Imidazole

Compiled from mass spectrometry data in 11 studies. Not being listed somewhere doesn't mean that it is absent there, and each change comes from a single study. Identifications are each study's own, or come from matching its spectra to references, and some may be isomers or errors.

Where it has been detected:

* cultured cells (Saccharomyces cerevisiae) | 2 studies
* prostate (Homo sapiens) | 1 study
* jejunum lumen (Homo sapiens) | 1 study
* esophagus (Homo sapiens) | 1 study
* A549 cells (Homo sapiens) | 1 study
* hematopoietic stem and progenitor cells (Mus musculus) | 1 study
* amygdala (Mus musculus) | 1 study
* hippocampus (Mus musculus) | 1 study
* cerebral cortex (Rattus norvegicus) | 1 study

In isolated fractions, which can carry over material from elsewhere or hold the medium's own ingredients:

* culture medium (Mus musculus) | 1 study
* reactor water, culture medium (microbial community) | 1 study

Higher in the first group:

* germ-free vs conventional microbiota, at ZT11, in amygdala of adult male mice: 3.1-fold (n=7)
* germ-free vs conventional microbiota, at ZT17, in amygdala of adult male mice: 2.7-fold (n=8)

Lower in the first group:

* no added ammonium vs 3 g/L ammonium, both with 160 mg/L CTAB at high oxygen pressure, in filtered water from membrane biofilm reactors degrading CTAB, composite and polypropylene membranes pooled: 2-fold (n=6)